## Surface-exposed proteins of human BxPC-3 small extracellular vesicles after incubation with rat pancreatitis ascitic fluid [1-241 of 965]

Small extracellular vesicles from human BxPC-3 pancreatic cancer cells were incubated with ascitic fluid collected from rats six hours after acute pancreatitis was induced by infusing sodium taurocholate into the pancreatic duct. Proteins exposed on the vesicle surface were released by a brief trypsin digestion and analysed, using species differences in peptide sequence to tell rat proteins picked up from the fluid apart from the human vesicle proteins. The aim is to see how an inflammatory fluid reshapes the protein corona on the vesicles.

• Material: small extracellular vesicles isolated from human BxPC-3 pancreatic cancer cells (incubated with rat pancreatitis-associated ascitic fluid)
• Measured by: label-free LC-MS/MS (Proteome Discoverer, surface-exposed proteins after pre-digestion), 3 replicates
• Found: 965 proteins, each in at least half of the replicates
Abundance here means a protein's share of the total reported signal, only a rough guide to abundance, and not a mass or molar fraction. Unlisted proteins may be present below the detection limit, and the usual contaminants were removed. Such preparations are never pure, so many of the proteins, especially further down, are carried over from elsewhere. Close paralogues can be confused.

1. Albumin (Alb) from Rattus norvegicus: 150000 ppm, usual location: secreted
2. Histone H4 (H4c2) from Rattus norvegicus: 51000 ppm, usual location: nucleus and chromosome
3. Histone H2B type 1-K (H2BC12): 29000 ppm, usual location: nucleus and chromosome
4. Actin, cytoplasmic 1 (Actb) from Rattus norvegicus: 27000 ppm, usual location: cytoplasm and cytoskeleton
5. Pyruvate kinase PKM (PKM): 19000 ppm, usual location: cytoplasm and nucleus
6. Histone H1.5 (H1-5): 19000 ppm, usual location: nucleus and chromosome
7. Hemoglobin subunit beta-1 (Hbb) from Rattus norvegicus: 17000 ppm
8. Sodium/potassium-transporting ATPase subunit alpha-1 (ATP1A1): 16000 ppm, usual location: cell membrane and basolateral cell membrane
9. Hemoglobin subunit alpha-1/2 (Hba1) from Rattus norvegicus: 14000 ppm
10. Prostaglandin F2 receptor negative regulator (PTGFRN): 14000 ppm, usual location: endoplasmic reticulum and Golgi
11. Programmed cell death 6-interacting protein (PDCD6IP): 12000 ppm, usual location: cytoplasm and cytosol
12. Glyceraldehyde-3-phosphate dehydrogenase (GAPDH): 12000 ppm, usual location: cytoplasm and cytosol
13. Heat shock cognate 71 kDa protein (HSPA8): 11000 ppm, usual location: cytoplasm and melanosome
14. Histone H3.3 (H3-3b) from Rattus norvegicus: 11000 ppm, usual location: nucleus and chromosome
15. Integrin beta-1 (ITGB1): 11000 ppm, usual location: cell membrane and cell projection
16. Neutral amino acid transporter B(0) (SLC1A5): 9600 ppm, usual location: cell membrane and melanosome
17. Elongation factor 1-alpha 1 (Eef1a1) from Rattus norvegicus: 8900 ppm, usual location: cytoplasm and nucleus
18. Amino acid transporter heavy chain SLC3A2 (SLC3A2): 8700 ppm, usual location: apical cell membrane and cell membrane
19. Apolipoprotein A-I (Apoa1) from Rattus norvegicus: 7500 ppm, usual location: secreted
20. Integrin alpha-3 (ITGA3): 7200 ppm, usual location: cell membrane and cell projection
21. Moesin (MSN): 6900 ppm, usual location: cell membrane and cytoplasm
22. Zinc transporter ZIP10 (SLC39A10): 6900 ppm, usual location: cell membrane and apical cell membrane
23. Integrin beta-4 (ITGB4): 6900 ppm, usual location: cell membrane and cell junction
24. Heat shock 70 kDa protein 1B (HSPA1B): 6900 ppm, usual location: cytoplasm and cytoskeleton
25. Caveolin-1 (CAV1): 6800 ppm, usual location: Golgi and cell membrane
26. CD44 antigen (CD44): 6600 ppm, usual location: cell membrane and cell projection
27. Neutral alpha-glucosidase AB (GANAB): 6600 ppm, usual location: endoplasmic reticulum and Golgi
28. Ezrin (EZR): 5800 ppm, usual location: apical cell membrane and cell projection
29. Plectin (PLEC): 5700 ppm, usual location: cytoplasm and cytoskeleton
30. Heat shock protein HSP 90-beta (HSP90AB1): 5700 ppm, usual location: cytoplasm and melanosome
31. Catenin delta-1 (CTNND1): 5400 ppm, usual location: cell junction and adherens junction
32. Junction plakoglobin (JUP): 5200 ppm, usual location: cell junction and adherens junction
33. Apolipoprotein E (Apoe) from Rattus norvegicus: 5100 ppm, usual location: secreted and extracellular space
34. Alpha-enolase (ENO1): 5000 ppm, usual location: cytoplasm and cell membrane
35. Clathrin heavy chain 1 (CLTC): 4900 ppm, usual location: cytoplasmic vesicle membrane and membrane
36. Proteasome activator complex subunit 2 (PSME2): 4700 ppm
37. Annexin A2 (ANXA2): 4700 ppm, usual location: secreted and extracellular space
38. Glucose-6-phosphate 1-dehydrogenase (G6PD): 4500 ppm, usual location: cytoplasm and cytosol
39. Fatty acid synthase (FASN): 4300 ppm, usual location: cytoplasm and melanosome
40. DNA-dependent protein kinase catalytic subunit (PRKDC): 4200 ppm, usual location: nucleus and nucleolus
41. Peptidyl-prolyl cis-trans isomerase A (PPIA): 4000 ppm, usual location: cytoplasm and secreted
42. Major vault protein (MVP): 4000 ppm, usual location: cytoplasm and nucleus
43. Immunoglobulin superfamily member 8 (IGSF8): 3800 ppm, usual location: cell membrane
44. Syntenin-1 (SDCBP): 3700 ppm, usual location: cell junction and focal adhesion
45. Histone H2B type 3-B (H2BC26): 3600 ppm, usual location: nucleus and chromosome
46. Tumor-associated calcium signal transducer 2 (TACSTD2): 3600 ppm, usual location: membrane
47. Cofilin-1 (CFL1): 3600 ppm, usual location: nucleus and cytoplasm
48. Catenin alpha-1 (CTNNA1): 3600 ppm, usual location: cytoplasm and cytoskeleton
49. Annexin A1 (ANXA1): 3500 ppm, usual location: nucleus and cytoplasm
50. GTP-binding nuclear protein Ran (Ran) from Rattus norvegicus: 3500 ppm, usual location: nucleus and cytoplasm
51. Phosphoglycerate kinase 1 (PGK1): 3500 ppm, usual location: cytoplasm and cytosol
52. Glycogen [starch] synthase, muscle (Gys1) from Rattus norvegicus: 3400 ppm
53. Aldehyde dehydrogenase, dimeric NADP-preferring (ALDH3A1): 3300 ppm, usual location: cytoplasm
54. Integrin alpha-2 (ITGA2): 3300 ppm, usual location: membrane
55. Myoferlin (MYOF): 3300 ppm, usual location: cell membrane and nucleus
56. Histone H1.0 (H1-0): 3200 ppm, usual location: nucleus and chromosome
57. Cytoplasmic dynein 1 heavy chain 1 (DYNC1H1): 3200 ppm, usual location: cytoplasm and cytoskeleton
58. Large neutral amino acids transporter small subunit 1 (SLC7A5): 3100 ppm, usual location: apical cell membrane and cell membrane
59. WD repeat-containing protein 1 (WDR1): 2900 ppm, usual location: cytoplasm and cytoskeleton
60. Ras-related protein Rab-7a (Rab7a) from Rattus norvegicus: 2900 ppm, usual location: cytoplasmic vesicle and phagosome membrane
61. Ephrin type-A receptor 2 (EPHA2): 2800 ppm, usual location: cell membrane and cell projection
62. Elongation factor 1-gamma (EEF1G): 2800 ppm
63. Desmoplakin (DSP): 2700 ppm, usual location: cell junction and desmosome
64. Serine protease inhibitor A3K (Serpina3k) from Rattus norvegicus: 2700 ppm, usual location: secreted
65. T-complex protein 1 subunit theta (CCT8): 2700 ppm, usual location: cytoplasm and cytoskeleton
66. 14-3-3 protein zeta/delta (YWHAZ): 2700 ppm, usual location: cytoplasm and melanosome
67. Heat shock protein HSP 90-alpha (HSP90AA1): 2500 ppm, usual location: nucleus and cytoplasm
68. Plexin-A1 (PLXNA1): 2500 ppm, usual location: cell membrane
69. Tubulin beta-4B chain (TUBB4B): 2500 ppm, usual location: cytoplasm and cytoskeleton
70. Tubulin beta-5 chain (Tubb5) from Rattus norvegicus: 2500 ppm, usual location: cytoplasm and cytoskeleton
71. Core histone macro-H2A.1 (MACROH2A1): 2500 ppm, usual location: nucleus and chromosome
72. EH domain-containing protein 4 (EHD4): 2400 ppm, usual location: early endosome membrane and recycling endosome membrane
73. Histone H3-7 (H3-7): 2400 ppm, usual location: nucleus and chromosome
74. Chloride intracellular channel protein 1 (CLIC1): 2300 ppm, usual location: nucleus and cytoplasm
75. Protein disulfide-isomerase A3 (PDIA3): 2300 ppm, usual location: endoplasmic reticulum and melanosome
76. Ras-related C3 botulinum toxin substrate 1 (Rac1) from Rattus norvegicus: 2100 ppm, usual location: cell membrane and melanosome
77. Epidermal growth factor receptor (EGFR): 2100 ppm, usual location: cell membrane and endoplasmic reticulum
78. Integrin alpha-6 (ITGA6): 2100 ppm, usual location: cell membrane
79. Transferrin receptor protein 1 (TFRC): 2100 ppm, usual location: cell membrane and melanosome
80. Ras-related protein Rab-11B (Rab11b) from Rattus norvegicus: 2100 ppm, usual location: recycling endosome membrane and cytoplasmic vesicle
81. Solute carrier family 2, facilitated glucose transporter member 1 (SLC2A1): 2100 ppm, usual location: cell membrane and melanosome
82. Protein-glutamine gamma-glutamyltransferase 2 (TGM2): 2000 ppm, usual location: cytoplasm and cytosol
83. Serotransferrin (Tf) from Rattus norvegicus: 1900 ppm, usual location: secreted
84. Agrin (AGRN): 1900 ppm, usual location: secreted and extracellular space
85. Glucosidase 2 subunit beta (PRKCSH): 1900 ppm, usual location: endoplasmic reticulum
86. Plexin-B2 (PLXNB2): 1900 ppm, usual location: cell membrane
87. T-complex protein 1 subunit gamma (CCT3): 1900 ppm, usual location: cytoplasm
88. Alpha-1-antiproteinase (Serpina1) from Rattus norvegicus: 1800 ppm, usual location: secreted
89. T-complex protein 1 subunit beta (CCT2): 1800 ppm, usual location: cytoplasm
90. T-complex protein 1 subunit alpha (TCP1): 1800 ppm, usual location: cytoplasm and cytosol
91. Cytoplasmic FMR1-interacting protein 1 (CYFIP1): 1800 ppm, usual location: cytoplasm and perinuclear region
92. Prominin-2 (PROM2): 1700 ppm, usual location: apical cell membrane and basolateral cell membrane
93. Ras-related protein Rab-10 (RAB10): 1700 ppm, usual location: cytoplasmic vesicle membrane and Golgi
94. Charged multivesicular body protein 4b (CHMP4B): 1700 ppm, usual location: cytoplasm and cytosol
95. Protein S100-A6 (S100A6): 1700 ppm, usual location: nucleus and cytoplasm
96. Histone H1.2 (H1-2): 1700 ppm, usual location: nucleus and chromosome
97. Basigin (BSG): 1700 ppm, usual location: melanosome and cell membrane
98. T-complex protein 1 subunit delta (CCT4): 1700 ppm, usual location: cytoplasm and melanosome
99. Clusterin (CLU): 1700 ppm, usual location: secreted and cytoplasm
100. Fascin (FSCN1): 1700 ppm, usual location: cytoplasm and cytosol
101. Tax1-binding protein 1 (TAX1BP1): 1600 ppm, usual location: cytoplasm and mitochondrion
102. Catenin beta-1 (CTNNB1): 1600 ppm, usual location: cytoplasm and nucleus
103. C-1-tetrahydrofolate synthase, cytoplasmic (MTHFD1): 1600 ppm, usual location: cytoplasm
104. Peroxiredoxin-1 (PRDX1): 1600 ppm, usual location: cytoplasm and melanosome
105. Disco-interacting protein 2 homolog B (DIP2B): 1500 ppm, usual location: cell projection and dendrite
106. Apolipoprotein A-IV (Apoa4) from Rattus norvegicus: 1500 ppm, usual location: secreted
107. Heterogeneous nuclear ribonucleoprotein K (Hnrnpk) from Rattus norvegicus: 1500 ppm, usual location: cytoplasm and nucleus
108. 26S proteasome regulatory subunit 8 (Psmc5) from Rattus norvegicus: 1500 ppm, usual location: cytoplasm and nucleus
109. Serine protease inhibitor A3L (Serpina3l) from Rattus norvegicus: 1500 ppm, usual location: secreted
110. L-lactate dehydrogenase A chain (LDHA): 1500 ppm, usual location: cytoplasm
111. KRT7 protein (KRT7): 1400 ppm
112. Tumor susceptibility gene 101 protein (TSG101): 1400 ppm, usual location: cytoplasm and early endosome membrane
113. Lipolysis-stimulated lipoprotein receptor (LSR): 1400 ppm, usual location: cell membrane and cell junction
114. Small ribosomal subunit protein RACK1 (Rack1) from Rattus norvegicus: 1400 ppm, usual location: cell membrane and cytoplasm
115. T-complex protein 1 subunit eta (CCT7): 1400 ppm, usual location: cytoplasm
116. Histone H1.4 (H1-4): 1400 ppm, usual location: nucleus and chromosome
117. Adenosylhomocysteinase (AHCY): 1400 ppm, usual location: cytoplasm and melanosome
118. Protein tweety homolog 3 (TTYH3): 1400 ppm, usual location: cell membrane
119. 14-3-3 protein epsilon (Ywhae) from Rattus norvegicus: 1400 ppm, usual location: nucleus and cytoplasm
120. Filamin-A (FLNA): 1300 ppm, usual location: cytoplasm and cell cortex
121. Protein S100-A11 (S100A11): 1300 ppm, usual location: cytoplasm and nucleus
122. Complement C3 (C3) from Rattus norvegicus: 1300 ppm, usual location: secreted and cell surface
123. Ubiquitin-ribosomal protein eS31 fusion protein (RPS27A): 1300 ppm, usual location: cytoplasm and nucleus
124. Trypsin V-A (P32821) from Rattus norvegicus: 1300 ppm, usual location: secreted and extracellular space
125. Histone H2A type 2-A (H2ac18) from Rattus norvegicus: 1300 ppm, usual location: nucleus and chromosome
126. Nicotinamide phosphoribosyltransferase (NAMPT): 1300 ppm, usual location: nucleus and cytoplasm
127. Ras GTPase-activating-like protein IQGAP1 (IQGAP1): 1300 ppm, usual location: cell membrane and nucleus
128. T-complex protein 1 subunit zeta (CCT6A): 1300 ppm, usual location: cytoplasm
129. Desmoglein-2 (DSG2): 1300 ppm, usual location: cell membrane and cell junction
130. T-complex protein 1 subunit epsilon (CCT5): 1200 ppm, usual location: cytoplasm and cytoskeleton
131. Small ribosomal subunit protein eS8 (Rps8) from Rattus norvegicus: 1200 ppm, usual location: cytoplasm and membrane
132. NAD(P)H dehydrogenase [quinone] 1 (NQO1): 1200 ppm, usual location: cytoplasm and cytosol
133. Elongation factor 2 (EEF2): 1200 ppm, usual location: cytoplasm and nucleus
134. Myosin-9 (MYH9): 1200 ppm, usual location: cytoplasm and cytoskeleton
135. Endoplasmic reticulum chaperone BiP (HSPA5): 1200 ppm, usual location: endoplasmic reticulum and melanosome
136. Exportin-2 (CSE1L): 1100 ppm, usual location: cytoplasm and nucleus
137. Stomatin (STOM): 1100 ppm, usual location: cell membrane and cytoplasm
138. Monocarboxylate transporter 1 (SLC16A1): 1100 ppm, usual location: cell membrane and basolateral cell membrane
139. Annexin A11 (ANXA11): 1100 ppm, usual location: cytoplasm and melanosome
140. Staphylococcal nuclease domain-containing protein 1 (SND1): 1100 ppm, usual location: cytoplasm and nucleus
141. Protein S100-A14 (S100A14): 1100 ppm, usual location: cytoplasm
142. Aspartate--tRNA ligase, cytoplasmic (DARS1): 1000 ppm, usual location: cytoplasm and cytosol
143. EH domain-containing protein 1 (EHD1): 1000 ppm, usual location: recycling endosome membrane and early endosome membrane
144. Ras-related protein Rab-14 (RAB14): 1000 ppm, usual location: recycling endosome and early endosome membrane
145. Aldo-keto reductase family 1 member C3 (AKR1C3): 1000 ppm, usual location: cytoplasm
146. 14-3-3 protein gamma (Ywhag) from Rattus norvegicus: 1000 ppm, usual location: cytoplasm and cytosol
147. Serine incorporator 1 (SERINC1): 1000 ppm, usual location: endoplasmic reticulum
148. Unconventional myosin-Id (MYO1D): 1000 ppm, usual location: cytoplasm and perikaryon
149. Small ribosomal subunit protein uS4 (Rps9) from Rattus norvegicus: 1000 ppm, usual location: cytoplasm and nucleus
150. Podocalyxin (PODXL): 1000 ppm, usual location: apical cell membrane and cell projection
151. Cathepsin D (CTSD): 990 ppm, usual location: lysosome and melanosome
152. Protein Niban 2 (NIBAN2): 990 ppm, usual location: cytoplasm and cytosol
153. Fermitin family homolog 3 (FERMT3): 980 ppm, usual location: cell projection and podosome
154. Collagen alpha-1(XVII) chain (COL17A1): 960 ppm, usual location: cell junction and hemidesmosome
155. Fructose-bisphosphate aldolase A (ALDOA): 960 ppm, usual location: cytoplasm and myofibril
156. Serine protease 23 (PRSS23): 950 ppm, usual location: secreted
157. Small ribosomal subunit protein eS4 (Rps4x) from Rattus norvegicus: 940 ppm, usual location: cytoplasm and nucleus
158. Unconventional myosin-Ib (MYO1B): 930 ppm
159. Galectin-3-binding protein (LGALS3BP): 910 ppm, usual location: secreted and extracellular space
160. Cystine/glutamate transporter (SLC7A11): 900 ppm, usual location: cell membrane and cell projection
161. Glucose-6-phosphate isomerase (GPI): 890 ppm, usual location: cytoplasm and secreted
162. Protein S100-A2 (S100A2): 870 ppm
163. Small ribosomal subunit protein uS5 (RPS2): 870 ppm, usual location: cytoplasm and nucleus
164. Guanine nucleotide-binding protein G(I)/G(S)/G(O) subunit gamma-5 (Gng5) from Rattus norvegicus: 870 ppm, usual location: cell membrane
165. Kunitz-type protease inhibitor 2 (SPINT2): 850 ppm, usual location: cell membrane and cytoplasm
166. Brain acid soluble protein 1 (BASP1): 850 ppm, usual location: cell membrane and cell projection
167. CKLF-like MARVEL transmembrane domain-containing protein 6 (CMTM6): 850 ppm, usual location: cell membrane and early endosome membrane
168. L-lactate dehydrogenase B chain (LDHB): 830 ppm, usual location: cytoplasm and mitochondrion
169. Charged multivesicular body protein 2a (CHMP2A): 820 ppm, usual location: late endosome membrane and nucleus
170. X-ray repair cross-complementing protein 5 (XRCC5): 820 ppm, usual location: nucleus and nucleolus
171. Small ribosomal subunit protein uS3 (RPS3): 810 ppm, usual location: cytoplasm and nucleus
172. Filamin-B (FLNB): 810 ppm, usual location: cytoplasm and cell cortex
173. 14-3-3 protein sigma (SFN): 810 ppm, usual location: cytoplasm and nucleus
174. Ras-related protein Rab-43 (RAB43): 800 ppm, usual location: cytoplasmic vesicle and phagosome
175. Keratin, type I cytoskeletal 19 (KRT19): 800 ppm
176. TNFAIP3-interacting protein 1 (TNIP1): 800 ppm, usual location: cytoplasm and nucleus
177. Threonine--tRNA ligase 1, cytoplasmic (TARS1): 800 ppm, usual location: cytoplasm
178. Eukaryotic initiation factor 4A-I (EIF4A1): 790 ppm, usual location: cytoplasm and perinuclear region
179. ADP-ribosylation factor-like protein 8B (Arl8b) from Rattus norvegicus: 790 ppm, usual location: late endosome membrane and lysosome
180. Retinaldehyde dehydrogenase 3 (ALDH1A3): 790 ppm, usual location: cytoplasm
181. 6-phosphogluconate dehydrogenase, decarboxylating (PGD): 780 ppm, usual location: cytoplasm
182. Immunoglobulin superfamily member 3 (IGSF3): 770 ppm, usual location: membrane
183. Microtubule-associated protein 1 light chain 3 beta (Map1lc3b) from Rattus norvegicus: 770 ppm, usual location: cytoplasmic vesicle and autophagosome membrane
184. Syndecan-4 (SDC4): 770 ppm, usual location: membrane and secreted
185. IST1 homolog (Ist1) from Rattus norvegicus: 750 ppm, usual location: cytoplasmic vesicle and cytoplasm
186. Transketolase (TKT): 740 ppm
187. Large ribosomal subunit protein eL18 (Rpl18) from Rattus norvegicus: 730 ppm, usual location: cytoplasm and cytosol
188. ATP-binding cassette sub-family E member 1 (ABCE1): 720 ppm, usual location: cytoplasm and mitochondrion
189. Transforming protein RhoA (RHOA): 720 ppm, usual location: cell membrane and cytoplasm
190. Sequestosome-1 (SQSTM1): 710 ppm, usual location: cytoplasmic vesicle and autophagosome
191. DNA topoisomerase 1 (TOP1): 710 ppm, usual location: nucleus and nucleolus
192. Small ribosomal subunit protein uS2B (RPSA2): 710 ppm, usual location: cell membrane and cytoplasm
193. Tumor necrosis factor alpha-induced protein 2 (TNFAIP2): 700 ppm
194. Protein S100-A16 (S100A16): 700 ppm, usual location: nucleus and nucleolus
195. Transforming growth factor-beta-induced protein ig-h3 (TGFBI): 700 ppm, usual location: secreted and extracellular space
196. Isoleucine--tRNA ligase, cytoplasmic (IARS1): 700 ppm, usual location: cytoplasm and cytosol
197. Actin, alpha cardiac muscle 1 (Actc1) from Rattus norvegicus: 700 ppm, usual location: cytoplasm and cytoskeleton
198. Ephrin-B1 (EFNB1): 700 ppm, usual location: cell membrane and membrane raft
199. Tubulin alpha-4A chain (Tuba4a) from Rattus norvegicus: 680 ppm, usual location: cytoplasm and cytoskeleton
200. Endophilin-A2 (SH3GL1): 670 ppm, usual location: cytoplasm and early endosome membrane
201. Vacuolar protein sorting-associated protein 4B (VPS4B): 660 ppm, usual location: late endosome membrane
202. Small ribosomal subunit protein eS6 (Rps6) from Rattus norvegicus: 660 ppm, usual location: cytoplasm and nucleus
203. Aldo-keto reductase family 1 member C2 (AKR1C2): 660 ppm, usual location: cytoplasm and cytosol
204. Glycine--tRNA ligase (GARS1): 660 ppm, usual location: cytoplasm and cell projection
205. Fibrinogen alpha chain (Fga) from Rattus norvegicus: 650 ppm, usual location: secreted
206. Fibroblast growth factor-binding protein 1 (FGFBP1): 650 ppm, usual location: secreted and extracellular space
207. Eukaryotic translation initiation factor 4 gamma 1 (EIF4G1): 650 ppm, usual location: cytoplasm and nucleus
208. Myelin protein zero-like protein 1 (MPZL1): 650 ppm, usual location: membrane
209. ATP-dependent RNA helicase A (DHX9): 640 ppm, usual location: nucleus and nucleoplasm
210. Small ribosomal subunit protein uS17 (Rps11) from Rattus norvegicus: 640 ppm, usual location: cytoplasm and nucleus
211. Intercellular adhesion molecule 1 (ICAM1): 640 ppm, usual location: membrane
212. Large ribosomal subunit protein eL15 (Rpl15) from Rattus norvegicus: 630 ppm, usual location: cytoplasm
213. Bifunctional glutamate/proline--tRNA ligase (EPRS1): 630 ppm, usual location: cytoplasm and cytosol
214. Nck-associated protein 1 (NCKAP1): 630 ppm, usual location: cell membrane and cell projection
215. Alpha-actinin-4 (ACTN4): 620 ppm, usual location: nucleus and cytoplasm
216. Chymotrypsinogen B (Ctrb1) from Rattus norvegicus: 610 ppm, usual location: secreted and extracellular space
217. Ras-related protein Ral-A (RALA): 600 ppm, usual location: cell membrane and cleavage furrow
218. Integrin alpha-V (ITGAV): 600 ppm, usual location: cell membrane and cell junction
219. ATP-citrate synthase (ACLY): 600 ppm, usual location: cytoplasm and cytosol
220. Histidine-rich glycoprotein (Hrg) from Rattus norvegicus: 590 ppm, usual location: secreted
221. Coatomer subunit alpha (COPA): 590 ppm, usual location: cytoplasm and Golgi
222. Heat shock protein beta-1 (HSPB1): 580 ppm, usual location: cytoplasm and nucleus
223. Unconventional myosin-Ic (MYO1C): 580 ppm, usual location: cytoplasm and nucleus
224. Arrestin domain-containing protein 1 (ARRDC1): 580 ppm, usual location: cell membrane
225. Myristoylated alanine-rich C-kinase substrate (MARCKS): 570 ppm, usual location: cell membrane and cytoplasm
226. Desmoglein-3 (DSG3): 570 ppm, usual location: cell membrane and cell junction
227. Eukaryotic translation initiation factor 3 subunit L (EIF3L): 570 ppm, usual location: cytoplasm
228. Transgelin-2 (TAGLN2): 570 ppm
229. Ubiquitin-like modifier-activating enzyme 1 (UBA1): 560 ppm, usual location: cytoplasm and mitochondrion
230. Hemoglobin subunit beta-2 (P11517) from Rattus norvegicus: 560 ppm
231. Large ribosomal subunit protein uL1 (Rpl10a) from Rattus norvegicus: 560 ppm, usual location: cytoplasm
232. Annexin A5 (ANXA5): 560 ppm
233. Choline transporter-like protein 1 (SLC44A1): 560 ppm, usual location: cell membrane and mitochondrion
234. RuvB-like 1 (Ruvbl1) from Rattus norvegicus: 560 ppm, usual location: nucleus and nucleoplasm
235. Choline transporter-like protein 2 (SLC44A2): 550 ppm, usual location: cell membrane and mitochondrion
236. Protein flightless-1 homolog (FLII): 550 ppm, usual location: nucleus and cytoplasm
237. Large ribosomal subunit protein eL8 (Rpl7a) from Rattus norvegicus: 550 ppm, usual location: cytoplasm
238. Talin-1 (TLN1): 540 ppm, usual location: cell projection and ruffle membrane
239. Prelamin-A/C (LMNA): 540 ppm, usual location: nucleus and nucleoplasm
240. Ran-specific GTPase-activating protein (RANBP1): 530 ppm
241. Anoctamin-1 (ANO1): 530 ppm, usual location: apical cell membrane and presynapse

Rat proteins from the ascitic fluid, notably albumin, hemoglobin chains, apolipoproteins A-I and E and serpin A3L, appear alongside the human vesicle markers PDCD6IP, syntenin-1, PTGFRN, CD44 and integrins. Highly conserved proteins such as histone H4, actin, elongation factor 1-alpha and Ran have identical or near-identical human and rat sequences, so their assignment to rat here may not reflect their true origin. Hemoglobin indicates blood components in the pancreatitis ascites.